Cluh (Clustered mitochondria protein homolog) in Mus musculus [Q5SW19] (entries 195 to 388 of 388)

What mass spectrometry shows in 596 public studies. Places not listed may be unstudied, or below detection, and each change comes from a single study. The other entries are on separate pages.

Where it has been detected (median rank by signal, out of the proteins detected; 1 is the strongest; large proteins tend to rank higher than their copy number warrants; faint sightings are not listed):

hippocampus — rank 2200 of 4800 (24 studies, middle half 1500 to 2700)
thoracic aorta — rank 2900 of 7900 (1 study)
Paneth cells — rank 2200 of 4600 (1 study)
aorta — rank 2100 of 4200 (2 studies, 1800 to 2400)
pancreatic islets — rank 2700 of 7200 (4 studies, 2100 to 3700)
full-grown oocytes — rank 2000 of 3800 (2 studies, 2000 to 2100)
small cell lung cancer cells — rank 2500 of 5700 (1 study)
corpus callosum — rank 2400 of 5100 (2 studies, 2200 to 2600)
bone marrow pro/pre-B cells — rank 2100 of 4200 (1 study)
naive CD4+ T cells — rank 2200 of 4200 (2 studies, 1800 to 2500)
hepatoma cells — rank 3100 of 8600 (1 study)
sublingual gland — rank 2100 of 3900 (1 study)
CD4+ T cells — rank 2900 of 7100 (6 studies, 1200 to 3600)
Y1 cells — rank 2000 of 3400 (1 study)
oocytes — rank 2400 of 4800 (2 studies, 2200 to 2600)
cortical cultures (Mus musculus with Human alphaherpesvirus 1) — rank 2200 of 4100 (1 study)
retina — rank 3000 of 7300 (1 study)
late 2-cell embryo — rank 2500 of 5200 (2 studies, 2100 to 3000)
late 1-cell embryo — rank 2500 of 5200 (2 studies, 2200 to 2800)
dentate gyrus — rank 2200 of 3800 (2 studies, 2000 to 2400)
dentate gyrus granule cell layer — rank 2200 of 3700 (1 study)
striatum — rank 2800 of 6100 (6 studies, 1400 to 4000)
MII oocytes — rank 2600 of 5200 (2 studies, 2200 to 3000)
Hoxb8-derived macrophages — rank 2600 of 5100 (2 studies, 2200 to 2900)
calvaria — rank 2400 of 4600 (1 study)
skin fibroblasts — rank 2700 of 5400 (1 study)
Th17 cells — rank 2100 of 3100 (1 study)
macrophages — rank 2800 of 5500 (2 studies, 2500 to 3100)
cultured hippocampal neurons — rank 2500 of 4400 (1 study)
cerebellum — rank 3100 of 6600 (5 studies, 2400 to 3400)
C2C12 myotubes — rank 2400 of 3800 (3 studies, 2200 to 2600)
frontal cortex — rank 2900 of 5400 (2 studies, 2700 to 3000)
brain endothelial cells — rank 3300 of 7200 (1 study)
cortico-hippocampal neurons — rank 2400 of 3800 (1 study)
Paneth cells (Mus musculus with Salmonella enterica) — rank 2700 of 4600 (1 study)
γδT17 cells — rank 3100 of 6100 (1 study)
lung fibroblasts — rank 3400 of 7100 (1 study)
spinal cord — rank 2300 of 3400 (4 studies, 2200 to 2500)
brainstem — rank 2800 of 5000 (2 studies, 2200 to 3500)
liver sinusoidal endothelial cells — rank 3300 of 6500 (1 study)
forepaw — rank 2400 of 3500 (1 study)
lung — rank 3300 of 6300 (12 studies, middle half 2700 to 4100)
bone marrow monocytes — rank 2700 of 4100 (1 study)
primary neurons — rank 4100 of 9200 (1 study)
hippocampal graft (Homo sapiens with Mus musculus) — rank 3800 of 7600 (1 study)
natural killer cells — rank 3100 of 4600 (1 study)
embryonic cerebral cortex — rank 3600 of 6200 (2 studies)
sciatic nerve — rank 4000 of 7000 (3 studies, 2400 to 4200)
peritoneal macrophages — rank 4000 of 6800 (1 study)
cultured microglia — rank 4100 of 7000 (1 study)
splenic red pulp macrophages — rank 4000 of 6400 (1 study)

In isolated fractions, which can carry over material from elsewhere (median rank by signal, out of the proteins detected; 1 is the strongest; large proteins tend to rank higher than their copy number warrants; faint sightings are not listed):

small intestine, extracellular vesicles — rank 47 of 900 (1 study)
liver, post-nuclear supernatant — rank 180 of 3800 (1 study)
heart left ventricle, soluble fraction — rank 220 of 3800 (1 study)
primary myoblasts, cytoplasm — rank 310 of 3800 (1 study)
liver, extracellular vesicles — rank 230 of 1400 (1 study)
liver, cytoplasm — rank 520 of 6600 (1 study)
intestinal organoids, mitochondria — rank 340 of 2700 (1 study)
gastrocnemius muscle, soluble fraction — rank 500 of 4300 (1 study)
SCLC cells, extracellular vesicles — rank 420 of 2300 (1 study)
skeletal muscle, cytosol — rank 350 of 1500 (1 study)
heart, membranes — rank 700 of 4900 (1 study)
embryonic stem cells, nucleus — rank 650 of 4200 (1 study)
embryonic stem cells, cytosol — rank 620 of 3300 (1 study)
brown adipocytes, mitochondria — rank 710 of 3200 (1 study)
liver, nuclear extract — rank 1100 of 6500 (1 study)
liver, mitochondria — rank 710 of 2700 (1 study)
hepatic stellate cells, cytosol — rank 770 of 3100 (1 study)
pancreas, soluble fraction — rank 880 of 4000 (1 study)
J774 macrophages, light membranes — rank 780 of 3100 (1 study)
heart, decellularized extracellular matrix — rank 740 of 2600 (1 study)
brown adipose tissue, mitochondria — rank 970 of 4300 (1 study)
C2C12 cells, cytoplasm — rank 1300 of 6900 (1 study)
bone marrow, cytoplasm — rank 1400 of 7300 (1 study)
stem cells, chromatin — rank 1100 of 4300 (1 study)
brain endothelial cells, extracellular vesicles — rank 1200 of 4900 (1 study)
small intestinal epithelial cells, cytosol — rank 1200 of 4900 (1 study)
mesothelial cells, cytosol — rank 1200 of 4200 (1 study)
cerebral cortex, synaptoneurosomes — rank 2200 of 8600 (1 study)
kidney, nuclear extract — rank 2100 of 7200 (1 study)

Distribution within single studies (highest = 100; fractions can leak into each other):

right ventricle 100, left ventricle 71, left atrium 60, right atrium 44
liver 100, kidney 68, brain 44
kidney 100, thymus 47, spleen 37
blastocyst 100, morula 49, late 1-cell embryo 43, 8-cell embryo 38, down to 4-cell embryo 35
BV-2 cells 100, cultured microglia 10, microglia 5
liver 100, kidney 71, brain 30
liver 100, gonadal adipose tissue 85, kidney 77, subcutaneous white adipose tissue 76, down to lung 19
paw skin 100, dorsal root ganglion 51, dorsal spinal cord 40, sciatic nerve 15
fractions of neural stem cells: cytosol 100, whole 56, nucleus 20
fractions of 4T1 cells: large extracellular vesicles 100, small extracellular vesicles 100, blebbisomes 98, 2800 g pellet 78, down to motile vesicles 43

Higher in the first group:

primary B cells from mouse lymph nodes, activated in culture; LPS + IL-4 stimulation vs naive: 22-fold (n=3)
primary B cells from mouse lymph nodes; activated vs naive: 15-fold (n=3)
CD19+ B cells sorted from lymph nodes of adult C57BL/6 mice; LPS and IL-4 (24 h) vs naive: 24-fold (n=3)
B cells purified from lymph nodes of adult C57BL/6 mice; anti-CD40 + IL-4 (40 h) vs naive: 79-fold (n=3)
B cells purified from lymph nodes of adult C57BL/6 mice; anti-IgM (40 h) vs naive: 10-fold (n=3)
B cells purified from lymph nodes of adult C57BL/6 mice; anti-IgM + anti-CD40 (40 h) vs naive: 12-fold (n=3)
B cells purified from lymph nodes of adult C57BL/6 mice; anti-IgM + anti-CD40 + IL-4 (40 h) vs naive: 27-fold (n=3)
B cells purified from lymph nodes of adult C57BL/6 mice; anti-IgM + IL-4 (40 h) vs naive: 66-fold (n=3)
blastocysts from C57BL/6J female x PWK/PhJ male mice, cultured in vitro from 8-cell embryos vs full-grown oocytes of C57BL/6J female mice; blastocyst vs full-grown oocyte: 5.5-fold (n=2)
sorted CD45-intermediate B220-intermediate IgM-negative pro- and pre-B cell precursors from bone marrow of mice; leukemia with homozygous mutant IL7R vs control pro/pre-B cells: 2.1-fold (n=3)
primary CD4+ T cells from mice transduced with an empty vector; CD3/CD28 activation for 24 h vs non-stimulated, empty vector: 2.3-fold (n=4)
primary CD4+ T cells from mice transduced with an empty vector; CD3/CD28 activation for 48 h vs non-stimulated, empty vector: 2.7-fold (n=4)
activated CD8+ T cells from mice; NAE1 knockout vs wild type: 1.8-fold (n=4)
CD8+ T cells from wild-type mice; CD3/CD28 stimulation for 48 h vs not stimulated, Foxk1 knockout: 5.1-fold (n=4)
EpCAM+ colonic epithelial cells sorted from distal colon of C57BL/6 mice; wild-type C. rodentium-attached cells (6 dpi) vs uninfected: 1.4-fold (n=3)
mouse embryonic fibroblasts and early iPSC colonies during reprogramming with Yamanaka factors; day 3 vs day 0 of reprogramming, wild-type: 2.6-fold (n=3)
mouse embryonic fibroblasts and early iPSC colonies during reprogramming with Yamanaka factors; day 3 vs day 0 of reprogramming, CYLD-deficient: 3.2-fold (n=3)
mini-gut organoids grown from mouse Lgr5+ intestinal stem cells in Matrigel; differentiated enterocyte-like state (Wnt inhibition with IWP-2) vs crypt-like state (Wnt stimulation with CHIR99021): 1.5-fold (n=3)
mini-gut organoids grown in Matrigel from mouse Lgr5+ intestinal stem cells; differentiated (Wnt inhibition, IWP-2) vs crypt-like (Wnt stimulation, CHIR99021): 1.5-fold (n=3)
kidney of C57BL/6J mice; 4 weeks vs 1 week of age: 1.5-fold (n=10)
liver of female Lal-/- (lysosomal acid lipase-deficient) mice; lanifibranor (30 mg/kg, 21 days) vs vehicle: 1.8-fold (n=4)
allograft tumors of mouse melanoma cells grown in C57BL/6 mice; Ndufs4 knockout vs non-targeting control: 1.4-fold (n=4)
CD11b-positive microglia isolated from cerebrum of mice; APP NL-G-F knock-in vs wild type, 12 months old: 2.4-fold (n=3)
naive CD4+ T cells purified from spleens of mice; 24 h activation with anti-CD3/CD28 vs resting, young mice: 12-fold (n=3)
mouse NIH/3T3 fibroblasts; cycloheximide vs control: 1.6-fold (n=4)
preosteoclasts derived from mouse bone marrow cells cultured with M-CSF; RANKL vs no RANKL, both with M-CSF and arginine: 1.7-fold (n=4)
sorted blood reticulocytes of mice; Maea conditional knockout vs wild type: 1.4-fold (n=3)
sorted blood reticulocytes of mice; Ube2h conditional knockout vs wild type: 1.8-fold (n=3)
sorted blood reticulocytes of mice; Ypel5 conditional knockout vs wild type: 1.6-fold (n=3)
sorted blood reticulocytes of mice; Ube2h conditional knockout (Vav1-Cre) vs wild type: 2.2-fold (n=3)
sorted blood reticulocytes of mice; Maea conditional knockout (Vav1-Cre) vs wild type: 2.7-fold (n=2)
sorted male germ cells from mouse testis; round spermatids vs late diplotene spermatocytes: 1.5-fold (n=3)
subcutaneous white adipose tissue of male C57BL/6J mice; cold (5 °C) vs thermoneutral (30 °C), 3 weeks: 2.1-fold (n=5)
triceps muscle of mice; exercise training vs sedentary: 1.6-fold (n=5)

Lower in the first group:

3T3-L1 adipocytes differentiated in culture; Lactobacillus reuteri lysate vs untreated, day 8 of differentiation: 1.5-fold (n=4)
secreted proteins in concentrated culture supernatant of mouse 9091 pancreatic cancer cells; trametinib plus nintedanib (7 days) vs untreated: 5.4-fold (n=3)
splenic follicular B cells from mice, sorted and activated in culture with anti-IgM and IL-4 for 24 h; Myc knockout vs control: 2.5-fold (n=3)
primary B cells from mouse lymph nodes, activated in culture; rapamycin vs no rapamycin, both with anti-IgM + anti-CD40 + IL-4: 1.8-fold (n=3)
primary B cells from mouse lymph nodes; MYCi361 vs untreated, both activated: 1.8-fold (n=3)
mouse Ba/F3 cells expressing FLT3-ITD with the insertion in the juxtamembrane domain; quizartinib (24 h) vs untreated: 2.3-fold (n=4)
mouse Ba/F3 cells expressing FLT3-ITD with the insertion in the tyrosine kinase domain; quizartinib (24 h) vs untreated: 1.7-fold (n=4)
subcellular fractions of mouse Ba/F3 cells expressing FLT3-ITD in the juxtamembrane domain; midostaurin (100 nM, 24 h) vs untreated: 2.7-fold (n=3)
mouse C3H10T1/2 cells; Acly shRNA knockdown vs control: 1.6-fold (n=3)
mouse embryonic stem cells (E14TG2a) differentiated towards epiblast-like cells; 72 h of epiblast-like cell induction vs untreated: 1.5-fold (n=4)
epididymal visceral white adipose tissue of mice; 8 weeks high-fat diet vs 8 weeks regular chow: 5-fold (n=5)
epididymal visceral white adipose tissue of mice; 4 weeks high-fat diet then 4 weeks chow vs 8 weeks regular chow: 3.6-fold (n=5)
mouse EPP2 pancreatic cancer cells with doxycycline-induced Cas9; 50 nM rapamycin (40 h) vs DMSO in Ctu1 knockout cells: 1.5-fold (n=5)
mouse EPP2 pancreatic cancer cells with doxycycline-induced Cas9; 50 nM rapamycin (40 h) vs DMSO in Elp3 knockout cells: 1.5-fold (n=5)
hearts of 26-day-old Bud23 fl/fl mice; Bud23 knockout (Mck-Cre) vs Cre-negative littermate control: 1.8-fold (n=3)
heart tissue of mice; heterozygous Chchd10 mutant knock-in vs wild type: 1.3-fold (n=4)
hearts of mice; AAV wild-type Rbm20 vs PBS, in wild-type mice: 1.3-fold (n=4)
neutrophils differentiated from mouse Hoxb8 cells for 4 days vs mouse Hoxb8 cell-derived progenitors, before differentiation; day 4 neutrophils vs day 0 progenitors, control cells: 32-fold (n=3)
kidney of adult mice; unilateral ureteral obstruction vs sham operation: 17-fold (n=5)
liver of C57BL/6N-background mice; Apc/Smad4 intestinal cancer cachexia vs wild-type littermates, females: 1.3-fold (n=2)
liver of LAP-tTA/tetO-MYC mice; MYC-driven hepatocellular carcinoma (MYC on) vs normal liver (MYC off): 2.5-fold (n=9)
cytoplasmic fraction of livers from 3-month-old C57BL/6 mice; hepatocyte-specific Atg7 knockout vs control: 1.6-fold
macrophages differentiated in culture from mouse Hoxb8 progenitors with M-CSF; LPS (100 ng/ml, 24 h) vs untrained: 1.7-fold (n=4)
macrophages differentiated in culture from mouse Hoxb8 progenitors with M-CSF; poly(I:C) (10 µg/ml, 24 h) vs untrained: 1.6-fold (n=4)
neocortex lysate of CD-1 mice; E15.5 vs E14: 1.8-fold (n=3)
mouse NIH-3T3 fibroblasts; valinomycin with oleic acid vs valinomycin alone: 2.6-fold (n=3)
oocytes isolated from mouse ovaries; postnatal day 15 vs day 10: 1.6-fold (n=6)
primary myoblasts isolated from mouse gastrocnemius muscle and expanded in culture; ERK inhibitor (24 h) vs DMSO: 1.9-fold (n=3)
right ventricle of mice; Pkp2 conditional knockout vs control: 1.7-fold (n=5)
tibialis anterior skeletal muscle of adult mice; p300/CBP double knockout (day 5) vs wild type: 1.3-fold (n=3)
spleen of C57BL/6J mice; 4 weeks vs 1 week of age: 1.9-fold (n=10)
spleen of C57BL/6J mice; 8 weeks vs 4 weeks of age: 1.6-fold (n=10)

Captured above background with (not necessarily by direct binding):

streptavidin pull-downs from L3-L5 dorsal root ganglia of adult mice fed biotin water; Advillin-Cre TurboID vs Cre-negative control, both given biotin water: quantified only in TurboID neurons (n=8)
streptavidin pull-downs of biotinylated proteins from embryoid bodies derived from mouse E14 embryonic stem cells; BioID2-CLUH vs GFP-BioID2: quantified only in EB BioID2-CLUH (n=3)
anti-ARID1A pull-downs from mouse embryonic stem cells vs anti-rabbit IgG pull-downs from mouse embryonic stem cells; anti-ARID1A pull-down vs rabbit IgG control: 2.5-fold (n=3)
streptavidin pull-downs of biotinylated proteins from mouse E14 embryonic stem cells; BioID2-CLUH vs GFP-BioID2: quantified only in ESC BioID2-CLUH (n=3)
anti-TET1 ChIP-MS pull-downs from mouse embryonic stem cells grown in serum plus LIF; TET1 pull-down from wild-type cells vs Tet1 knockout cells: 2.6-fold (n=3)

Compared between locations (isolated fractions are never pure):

extracellular vesicles from mouse 4T1 breast cancer cells; MoVes vs small EVs: 2-fold lower (n=3)
extracellular vesicles from mouse 4T1 breast cancer cells; MoVes vs large EVs: 2.7-fold lower (n=3)
Mus musculus; abscess interface vs cortex, 10 days post infection: quantified only in Cortex 10 dpi (n=2)
Mus musculus bone marrow monocytes; CD11b-high vs CD11b-low precursors, both from control mice: 2-fold lower (n=4)
Mus musculus; secretory progenitors and deep crypt secretory cells vs stem cells: 2.7-fold lower (n=3)
Mus musculus; GFP-positive interneurons vs GFP-negative cells, both sham: 1.7-fold lower (n=6)
FACS-sorted cells from mouse embryonic stem cell-derived gastruloids; RFP-positive vs reporter-negative cells: 1.6-fold lower (n=3)
Mus musculus; villi vs crypts, both pair-fed: 2.1-fold lower (n=7)
Mus musculus; kidney vs brain: 1.5-fold higher (n=2)
Mus musculus; kidney vs brain: 2.3-fold higher (n=2)
Mus musculus nuclear extract; kidney vs liver, ZT4: 2.4-fold lower (n=3)
Mus musculus nuclear extract; kidney vs liver, ZT7: 2.4-fold lower (n=3)
Mus musculus; abscess vs cortex, 10 days post infection: quantified only in Cortex 10 dpi (n=2)
Mus musculus; liver vs brain: 2.3-fold higher (n=2)
Mus musculus; liver vs brain: 3.3-fold higher (n=2)
Mus musculus; lung vs kidney: quantified only in kidney (n=3)
Mus musculus nuclear extract; lung vs liver, ZT7: 22-fold lower (n=3)
Mus musculus nuclear extract; lung vs liver, ZT10: 14-fold lower (n=3)
mouse neural stem cells; nucleus vs whole cell input: 2.7-fold lower (n=4)
mouse neural stem cells; nucleus vs cytosol: 4.6-fold lower (n=4)
Mus musculus; preCFU-E vs preMegE, both wild type: 2.6-fold higher (n=3)
heart tissue of mice; right atrium vs right ventricle: 2.2-fold lower (n=3)
Mus musculus; epithelial cell-enriched fraction vs whole jejunum tissue: 1.7-fold lower (n=9)
Mus musculus T-cell blasts; TIS vs parental cell lysate: 6.6-fold lower (n=3)
Mus musculus T-cell blasts; exosomes vs parental cell lysate: 41-fold lower (n=3)
Mus musculus T-cell blasts; TIS vs parental cell lysate: 9.9-fold lower (n=3)
Mus musculus T-cell blasts; exosomes vs parental cell lysate: 1.5-fold lower (n=3)
soleus muscle of mice, dissected into parts; tendon vs muscle-tendon junction: 2.2-fold lower (n=4)

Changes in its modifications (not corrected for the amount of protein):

S1300 phosphorylation (Q5SW19): mouse Ba/F3 pro-B cells expressing JAK2; JAK2 V617F vs wild-type JAK2, both untreated: 3.2-fold higher (n=4)
S1300 phosphorylation (Q5SW19): mouse Ba/F3 cells expressing FLT3-ITD with the insertion in the juxtamembrane domain; quizartinib (24 h) vs untreated: 3.5-fold lower (n=4)
S1300 phosphorylation (Q5SW19): ULK1/ULK2 double knockout mouse embryonic fibroblasts; HBSS starvation (1 h) vs fed DMEM, in ULK1-re-expressing cells: 2.4-fold higher (n=5)
S1300 phosphorylation (Q5SW19): hippocampus of adult male C57BL/6N mice; pilocarpine-induced status epilepticus vs mock treatment, both 4 h after, diazepam given to both: 1.5-fold higher (n=4)
S1300 phosphorylation (Q5SW19): liver of mice; long-acting glucagon analogue vs vehicle, chow diet: 1.7-fold higher (n=4)